**Rattus norvegicus Tmem182 Transmembrane protein 182 [D3ZZT3]**

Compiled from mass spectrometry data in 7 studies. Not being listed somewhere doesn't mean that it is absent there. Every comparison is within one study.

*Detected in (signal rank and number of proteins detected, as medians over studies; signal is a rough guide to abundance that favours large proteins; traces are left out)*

- heart [#2000 of 5500 (2 studies, 840 to 3200)]
- heart left ventricle [#2100 of 3600 (2 studies, 1800 to 2300)]
- right atrium [#3800 of 5700 (1 study)]
- left ventricle [#3700 of 5400 (1 study)]

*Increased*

- 1 day of differentiation vs undifferentiated myoblasts — membrane-enriched fraction of rat L6 myoblast cell line differentiated into myotubes — 1.8-fold (n=3)
- 3 days of differentiation vs undifferentiated myoblasts — membrane-enriched fraction of rat L6 myoblast cell line differentiated into myotubes — 1.7-fold (n=3)
- 7-day myotubes vs undifferentiated myoblasts — membrane-enriched fraction of rat L6 myoblast cell line differentiated into myotubes — 4.5-fold (n=3)

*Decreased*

- Tbx18 transduction vs GFP transduction — neonatal rat ventricular myocytes in culture — 2.3-fold (n=5)